**Store-operated calcium entry-associated regulatory factor (SARAF) in Homo sapiens**

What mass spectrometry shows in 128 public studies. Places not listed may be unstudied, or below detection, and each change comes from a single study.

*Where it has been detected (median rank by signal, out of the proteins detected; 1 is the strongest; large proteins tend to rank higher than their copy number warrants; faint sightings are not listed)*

• IMR-32 cells; #510 of 3200 (1 study)
• retinal pigment epithelium; #1500 of 7100 (1 study)
• CD4+ T cells; #2200 of 7700 (1 study)
• granulosa cells; #1900 of 5200 (2 studies, 1600 to 2200)
• induced hepatocytes; #2200 of 5900 (1 study)
• OV231 cells; #2600 of 7200 (1 study)
• PEO1 cells; #2400 of 6300 (1 study)
• sperm; #2300 of 5000 (3 studies, 1400 to 3800)
• valve interstitial cells; #3000 of 7600 (1 study)
• HL-60 cells; #2200 of 3800 (1 study)
• OVCAR-3 cells; #3200 of 7300 (1 study)
• iPSC-derived astrocytes; #3200 of 6800 (2 studies, 2200 to 4200)
• dermal fibroblasts; #2900 of 5900 (1 study)
• iPSC-derived retinal pigment epithelium; #3400 of 7600 (1 study)
• induced neurons; #3600 of 8100 (2 studies, 3100 to 4000)
• RD cells; #2900 of 5100 (1 study)
• hepatocytes; #2900 of 5100 (1 study)
• craniopharyngioma; #3000 of 5300 (1 study)
• iPSC-derived neurons; #3400 of 6900 (3 studies, 2200 to 5000)
• kidney; #3300 of 6400 (1 study)
• Calu-3 cells; #3600 of 7400 (1 study)
• embryoid bodies; #4100 of 9500 (1 study)
• thoracic aorta; #3500 of 6800 (1 study)
• MAST109 cells; #4000 of 8700 (1 study)
• Huh7 cells (Homo sapiens with Severe acute respiratory syndrome coronavirus 2); #3800 of 7600 (1 study)
• pancreatic neuroendocrine neoplasm; #3700 of 7000 (1 study)
• ARPE-19 cells; #4100 of 8300 (1 study)
• differentiated neural progenitor cells; #3500 of 5900 (1 study)
• liver; #3700 of 6400 (2 studies, 2800 to 4500)
• Mast97 cells; #4500 of 8700 (1 study)
• brain; #3800 of 6300 (1 study)
• adrenal gland; #3800 of 6300 (1 study)
• iPSC-derived neural cells; #4400 of 8300 (1 study)
• iPSC-derived astrocytes (Homo sapiens with JC polyomavirus); #4200 of 7600 (1 study)
• pancreatic islets; #4100 of 6900 (1 study)
• microglia; #4200 of 7200 (1 study)
• MEL202 R625G-DEG cells; #4500 of 7900 (1 study)
• Huh7 cells; #4400 of 7600 (5 studies, 3100 to 6500)
• induced pluripotent stem cells; #4700 of 8800 (4 studies, 1800 to 5400)
• memory T cells; #3800 of 5500 (1 study)
• iPSC-derived cardiomyocytes; #4700 of 8800 (2 studies, 3000 to 6400)
• LNCaP AI cells; #4200 of 6700 (1 study)
• 293T cells; #4500 of 7600 (1 study)
• MRC-5 cells (Homo sapiens with Simian adenovirus Y25 with Severe acute respiratory syndrome coronavirus 2); #4000 of 5900 (1 study)
• Hs 578T cells; #3900 of 5800 (1 study)
• foreskin fibroblasts; #4900 of 9000 (1 study)
• Caco-2 cells; #4500 of 7400 (1 study)
• MRC-5 cells; #4000 of 5900 (1 study)
• 293T cells (Homo sapiens with Severe acute respiratory syndrome coronavirus 2); #4600 of 7600 (1 study)
• midbrain organoids; #4200 of 6300 (1 study)
• Caco-2 cells (Homo sapiens with Severe acute respiratory syndrome coronavirus 2); #4600 of 7400 (1 study)
• Huh7 cells (Homo sapiens with SARS coronavirus); #4300 of 6500 (1 study)
• iPSC-derived cardiac cells; #4400 of 6800 (1 study)
• proximal tubular epithelial cells; #4300 of 6400 (1 study)
• hESC-derived organoids; #4500 of 7200 (1 study)
• SH-SY5Y cells; #5000 of 8700 (5 studies, 3900 to 5900)
• GAMG cells; #4400 of 6600 (1 study)
• Flp-In T-REx 293 cells; #5100 of 8300 (1 study)
• D283 Med cells; #5400 of 9600 (1 study)
• cerebral organoids; #4900 of 7800 (1 study)
• KCNR cells; #5200 of 8700 (1 study)
• THP-1 cells; #4700 of 7100 (1 study)
• 22Rv1 cells; #4800 of 7300 (1 study)
• trophectoderm-like cells; #5300 of 8600 (1 study)
• GP2d cells; #4700 of 6700 (1 study)
• HepG2 cells; #4900 of 7200 (1 study)
• A549 cells; #5100 of 7700 (4 studies, 4600 to 5500)
• IMR-90 cells; #5100 of 7500 (1 study)
• glioma stem cells; #5400 of 8500 (2 studies, 3900 to 6900)
• Calu-3 cells (Homo sapiens with Severe acute respiratory syndrome coronavirus 2); #5100 of 7400 (2 studies, 5000 to 5100)
• embryonic stem cells; #5700 of 9300 (2 studies, 5500 to 6000)
• lentoid bodies; #5600 of 8700 (1 study)
• renal proximal tubular epithelial cells; #5300 of 7500 (1 study)
• iPSC-derived neuronal cells; #5300 of 7600 (1 study)
• prefrontal cortex; #5700 of 8500 (1 study)
• MCF7 cells; #5700 of 8600 (1 study)
• A549 cells (Homo sapiens with Influenza A virus); #6000 of 8800 (2 studies, 5900 to 6000)
• 1321N1 cells; #7000 of 11000 (1 study)
• MDA-MB-468 cells; #7400 of 11000 (1 study)
• SK-MEL-28 cells; #7400 of 11000 (1 study)

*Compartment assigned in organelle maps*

• endoplasmic reticulum; liver, HEK293 cells, SGBS adipocytes, THP-1 cells, iNeurons

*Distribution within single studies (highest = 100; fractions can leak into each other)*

• biliary tract cancer cell lines 100, autonomic ganglia cancer cell lines 82, central nervous system cancer cell lines 64, skin cancer cell lines 61, down to pleura cancer cell lines 28
• BT-549 cells 100, HCC1187 cells 77, MCF7 cells 56, LCC2 cells 52, down to HCC70 cells 27
• HCC1419 cells 100, MCF7 cells 58, HCC38 cells 42, T47D cells 41, down to MDA-MB-157 cells 27
• BT-549 cells 100, SUM185PE cells 85, HCC2157 cells 68, HCC1937 cells 50, down to MDA-MB-231 cells 39
• hepatocytes 100, hepatic stellate cells 21, Kupffer cells 7
• Kasumi-10 cells 100, ALL-SIL cells 90, SEM cells 87, RCH-ACV cells 86, down to REH cells 24

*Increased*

• 6 Gy irradiation (48 h) vs untreated, in PBRM1 knockout cells — human 1BR3-hTERT immortalized fibroblasts — 2-fold (n=2)
• 22Rv1 prostate cancer cells vs benign RWPE-1 cells, both in MEM — human 22Rv1 prostate cancer cells vs human RWPE-1 benign prostate epithelial cells — quantified only in 22Rv1 (n=3)
• adrenocortical tumour vs normal adrenal tissue — adrenal gland tissue from children — 1.6-fold (n=32)
• cortical organoids (IDMA medium) vs undifferentiated iPSCs — 10-week cortical organoids differentiated from human induced pluripotent stem cells vs human induced pluripotent stem cells (UCLiOO017-A-1 line) — 2.2-fold (n=3)
• cortical organoids (BrainPhys medium) vs undifferentiated iPSCs — 10-week cortical organoids differentiated from human induced pluripotent stem cells vs human induced pluripotent stem cells (UCLiOO017-A-1 line) — 2-fold (n=3)
• 5 µM FRB44 vs untreated — patient-derived GNS166 glioma stem cells cultured as adherent neural stem cell cultures — 1.9-fold (n=4)
• 5 µM FRB56 vs untreated — patient-derived GNS166 glioma stem cells cultured as adherent neural stem cell cultures — 1.7-fold (n=4)
• auxin-induced UPF1 depletion (12 h) vs DMSO — human HCT116 cells with auxin-inducible degron-tagged UPF1 — 1.6-fold (n=3)
• auxin-induced UPF1 depletion (24 h) vs DMSO — human HCT116 cells with auxin-inducible degron-tagged UPF1 — 2.6-fold (n=4)
• hypoxia (1% O2, 1 week) vs normoxia (21% O2) — human HEK293 wild-type cells — 4.4-fold (n=3)
• chronic heat stress 39 °C for 4 days vs 37 °C, wild type — human HEK293T cells — 1.6-fold (n=3)
• chronic heat stress 39 °C for 4 days vs 37 °C, Hsp90α knockout — human HEK293T cells — 1.6-fold (n=3)
• MARCHF6 knockout vs non-targeting control — human HEK293T cells — 1.3-fold (n=3)
• MG132 (from 2 h after infection) vs no MG132, in vaccinia virus infection at 12 h — human HFFF-TERT fibroblasts — 3-fold (n=3)
• elesclomol with CuCl2 vs vehicle (DMSO) — human HT-1080 fibrosarcoma cells — 1.6-fold (n=3)
• RSL3 vs vehicle (DMSO) — human HT-1080 fibrosarcoma cells — 1.9-fold (n=3)
• 8 uM Bortezomib (4 h) vs untreated, proliferative cells — human IMR90 lung fibroblasts — 1.9-fold (n=4)
• 8 uM Bortezomib (4 h) vs untreated, senescent cells — human IMR90 lung fibroblasts — 1.7-fold (n=4)
• day 7 of neuronal differentiation vs undifferentiated iPSCs — human KOLF2.1J iPSCs differentiated into neurons in culture — 2.3-fold (n=5)
• day 10 of neuronal differentiation vs undifferentiated iPSCs — human KOLF2.1J iPSCs differentiated into neurons in culture — 2.8-fold (n=5)
• day 14 of neuronal differentiation vs undifferentiated iPSCs — human KOLF2.1J iPSCs differentiated into neurons in culture — 2.3-fold (n=5)
• day 21 of neuronal differentiation vs undifferentiated iPSCs — human KOLF2.1J iPSCs differentiated into neurons in culture — 2.2-fold (n=5)
• day 28 of neuronal differentiation vs undifferentiated iPSCs — human KOLF2.1J iPSCs differentiated into neurons in culture — 2.8-fold (n=5)
• day 4 of differentiation vs day 0 iPSCs — human Ff-I01 iPSCs differentiated into hepatocyte-like cells in 2D culture — 3.2-fold (n=2)
• day 7 of differentiation vs day 0 iPSCs — human Ff-I01 iPSCs differentiated into hepatocyte-like cells in 2D culture — 5.9-fold (n=3)
• day 9 of differentiation vs day 0 iPSCs — human Ff-I01 iPSCs differentiated into hepatocyte-like cells in 2D culture — 3.6-fold (n=3)
• day 11 of differentiation vs day 0 iPSCs — human Ff-I01 iPSCs differentiated into hepatocyte-like cells in 2D culture — 2.8-fold (n=3); this study has 3 more such comparisons
• activation for 6 h vs unstimulated — human Jurkat T cells — 3.3-fold (n=3)
• activation for 18 h vs unstimulated — human Jurkat T cells — 4.4-fold (n=3)
• LIN28A overexpression vs empty vector — human K562 cells stably transduced with a lentiviral vector — 1.4-fold (n=3)
• LNCaP prostate cancer cells vs benign RWPE-1 cells, both in MEM — human LNCaP prostate cancer cells vs human RWPE-1 benign prostate epithelial cells — quantified only in LNCaP (n=3)
• 10 nM R1881 vs ethanol vehicle — human LNCaP cells grown in charcoal-stripped serum medium — 2.2-fold (n=3)
• cisplatin-resistant vs cisplatin-sensitive — human MDA-MB-231 triple-negative breast cancer cells — 2.1-fold (n=3)
• crenolanib plus HPI-1 combination vs DMSO control — human MOLM-14 acute myeloid leukemia cells — 1.4-fold (n=3)
• doxycycline-induced CDS2 knockout vs DMSO vehicle — human MP41 uveal melanoma cells expressing Cas9 with a doxycycline-inducible CDS2 sgRNA — 1.5-fold (n=3)
• PS-341 (bortezomib, 24 h) vs untreated — naive T cells from human blood, rested in culture for 24 h — 7-fold (n=3)
• 100 nM carfilzomib (4 h) vs DMSO — human OPM2 multiple myeloma cells — 1.6-fold (n=3)
• 3 nM carfilzomib (16 h) vs DMSO — human OPM2 multiple myeloma cells — 1.7-fold (n=3)
• 5 uM brequinar (24 h) vs DMSO — human PaTu-8902 pancreatic cancer cells — 1.4-fold (n=3)
• 5 uM brequinar (24 h) vs DMSO — human PaTu-8988T pancreatic cancer cells — 1.7-fold (n=3)
• day 8 vs day 0 of neuronal induction, 2D culture — human ReNcell neural stem cells differentiated into neurons — 1.8-fold (n=2)
• day 18 vs day 0 of neuronal induction, 2D culture — human ReNcell neural stem cells differentiated into neurons — 2.5-fold (n=2)
• day 18 vs day 0 of neuronal induction, 3D culture — human ReNcell neural stem cells differentiated into neurons — 1.8-fold (n=2)
• 2% DMSO vs N2B27 medium without DMSO — human naive pluripotent stem cells differentiated in 2D culture toward trophectoderm — 1.7-fold

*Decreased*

• ITM2B knockdown vs control — migrasomes purified from human 786-O renal carcinoma cells — 1.9-fold (n=3)
• SARS-CoV-2 infection (24 h) vs uninfected — human A549-ACE2 cells — 1.9-fold (n=2)
• EBV infection (2 days) vs uninfected — primary B cells isolated from human peripheral blood and cultured — 2.5-fold (n=3)
• EBV infection (4 days) vs uninfected — primary B cells isolated from human peripheral blood and cultured — 3.2-fold (n=3)
• EBV infection (7 days) vs uninfected — primary B cells isolated from human peripheral blood and cultured — 3-fold (n=3)
• EBV infection (14 days) vs uninfected — primary B cells isolated from human peripheral blood and cultured — 2.6-fold (n=3)
• EBV infection (28 days) vs uninfected — primary B cells isolated from human peripheral blood and cultured — 3.8-fold (n=3)
• SARS-CoV-2 infection vs mock, both vehicle-treated — primary normal human bronchial epithelial cells (NHBE) grown in culture — 1.7-fold (n=6)
• SARS-CoV-2 infection (24 h) vs mock — human Calu-3 cells — 2.6-fold (n=3)
• 14 days of differentiation (PBS) vs undifferentiated — human neural stem cells differentiated in culture for 14 days vs human neural stem cells in culture — 1.6-fold (n=3)
• CB039 (24 h) vs DMSO — human HCT-116 colon cancer cells — 2.2-fold (n=4)
• diclofenac plus interleukin-6 vs interleukin-6 alone — human HepG2 hepatoma cells — 3.1-fold (n=3)
• diclofenac vs DMSO vehicle — human HepG2 hepatoma cells — 5.5-fold (n=3)
• CD44 siRNA knockdown vs control — human Hs578T breast cancer cells — 1.3-fold (n=3)
• Inflachromene (5 days) vs untreated — proliferative early-passage human IMR90 lung fibroblasts — 1.6-fold (n=3)
• day 2 vs day 0 of neuronal differentiation — H9 human embryonic stem cells differentiating into induced neurons by NGN2 induction — 1.5-fold (n=2)
• day 4 vs day 0 of neuronal differentiation — H9 human embryonic stem cells differentiating into induced neurons by NGN2 induction — 1.6-fold (n=2)
• day 6 vs day 0 of neuronal differentiation — H9 human embryonic stem cells differentiating into induced neurons by NGN2 induction — 1.5-fold (n=2)
• HSV-1 (MOI 0.1, 5 days) vs mock infection — human iPSC-derived (KOLF2.1J) neurons differentiated for 21 days — 2.5-fold (n=3)
• HSV-1 (MOI 1, 5 days) vs mock infection — human iPSC-derived (KOLF2.1J) neurons differentiated for 21 days — 2.4-fold (n=3)
• hepatocellular carcinoma tumor vs adjacent non-tumor tissue — liver tissue from patients with hepatocellular carcinoma — 2.4-fold (n=124)
• compound T (48 h) vs DMSO — human LNCaP cells — 4.3-fold (n=3)
• TR-57 (150 nM, 48 h) vs DMSO vehicle — human MDA-MB-231 triple-negative breast cancer cells — 1.7-fold (n=11)
• β-boswellic acid (50 µM, 48 h) vs untreated — human PC-3 prostate cancer cells — 2.2-fold (n=3)
• diclofenac (6 h) vs untreated — primary human hepatocytes in culture — 2.2-fold (n=3)
• interleukin-6 plus diclofenac vs interleukin-6 alone (6 h) — primary human hepatocytes in culture — 2.2-fold (n=3)
• STAU1 knockdown vs control — human RD embryonal rhabdomyosarcoma cells — 2-fold (n=3)
• 12 h after enzymatic dissociation vs undissociated monolayer — human induced pluripotent stem cell-derived retinal pigment epithelium monolayers — 1.7-fold (n=3)
• 48 h after enzymatic dissociation vs undissociated monolayer — human induced pluripotent stem cell-derived retinal pigment epithelium monolayers — 2-fold (n=3)
• 10 µM TBBPA vs DMSO (4 days) — in vitro differentiated human SGBS adipocytes — 1.6-fold (n=4)
• 10 µM TBBPA vs DMSO (8 days) — in vitro differentiated human SGBS adipocytes — 2-fold (n=4)
• SW620 vs SW480 cells — human SW620 colorectal adenocarcinoma cells vs human SW480 colorectal adenocarcinoma cells — 1.4-fold (n=3)

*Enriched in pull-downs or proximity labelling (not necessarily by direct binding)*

• TurboID-TMEM120A vs TurboID-NES — streptavidin pull-downs from ER membrane fractions of human HEK293T cells treated with oleic acid — 8.6-fold (n=3)
• APH1A-miniTurbo pull-down vs GFP-miniTurbo, both DMSO — streptavidin pull-downs of miniTurbo proximity labelling in human KBM7 cells — 5.7-fold (n=3)
• 673A-Ald probe pull-down vs DMSO no-probe control — streptavidin pull-downs from human cells with doxycycline-induced NRAS Q61R expression after 14 days of senescence induction — quantified only in 673A-Ald probe (n=4)
• 673A-MA probe pull-down vs DMSO no-probe control — streptavidin pull-downs from human cells with doxycycline-induced NRAS Q61R expression after 14 days of senescence induction — quantified only in 673A-MA probe (n=4)
• OB-b3 probe (1 µM) vs null probe (20 µM) — biotin-azide Neutravidin pull-downs of photo-crosslinked probe-labelled proteins from human SJSA-1 cells — quantified only in OB-b3 probe (n=4)
• OB-b3 probe vs parent compound OB-b alone — streptavidin-type (NeutrAvidin) enrichment of probe-labelled proteins from human SJSA-1 cells — quantified only in probe (n=4)

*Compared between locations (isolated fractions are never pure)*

• membrane/organelle fraction vs cytosol, resting cells — Homo sapiens CD4+ T cells — 5.5-fold higher (n=3)
• foreskin fibroblasts vs H9 embryonic stem cells — Homo sapiens — 1.3-fold higher (n=3)
• hepatic stellate cells vs hepatocytes — Homo sapiens — 4.6-fold lower (n=3)
• liver sinusoidal endothelial cells vs hepatocytes — Homo sapiens — quantified only in Hepatocytes (n=3)

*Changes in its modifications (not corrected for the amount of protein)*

• S331 phosphorylation (Q96BY9): DYRK1B-SFB overexpression (doxycycline, 36 h) vs DYRK1B control line — human RPE1 epithelial cells — 2.8-fold higher (n=2)